Arabidopsis thaliana At5g58800 (Probable NAD(P)H dehydrogenase (quinone) FQR1-like 3)

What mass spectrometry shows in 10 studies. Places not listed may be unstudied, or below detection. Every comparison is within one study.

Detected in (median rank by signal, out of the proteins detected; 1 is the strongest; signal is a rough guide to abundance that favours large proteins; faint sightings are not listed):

• whole plant	no. 2800 of 4600 (3 studies, 2600 to 3700)
• seedling	no. 3000 of 4900 (3 studies, 2800 to 3800)
• seed	no. 5000 of 7800 (1 study)

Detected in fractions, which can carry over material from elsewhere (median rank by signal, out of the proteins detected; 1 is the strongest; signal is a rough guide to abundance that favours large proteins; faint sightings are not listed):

• root, plasma membrane	no. 560 of 4800 (1 study)

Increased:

• whole seedlings of Arabidopsis thaliana Col-0 grown 3 days in the dark | 24 h white light vs 0 h (etiolated) | 6.7× (n=3)
• whole seedlings of Arabidopsis thaliana Col-0 grown 3 days in the dark | 48 h white light vs 0 h (etiolated) | 6.3× (n=3)
• whole seedlings of Arabidopsis thaliana Col-0 grown 3 days in the dark | 72 h white light vs 0 h (etiolated) | 34× (n=3)
• whole seedlings of Arabidopsis thaliana Col-0 grown 3 days in the dark | 96 h white light vs 0 h (etiolated) | 44× (n=3)
• Arabidopsis thaliana Col-0 plants | nitrogen starvation vs control with nitrogen | 2.9× (n=4)
• Arabidopsis thaliana plants | carbon starvation vs control with carbon, in atg5 knockout | 2× (n=4)
• Arabidopsis thaliana plants | nitrogen starvation vs control with nitrogen, in atg5 knockout | 4.3× (n=4)
• Arabidopsis thaliana plants | carbon starvation vs control with carbon, in atg7 knockout | 2.3× (n=4); this study has 3 more such comparisons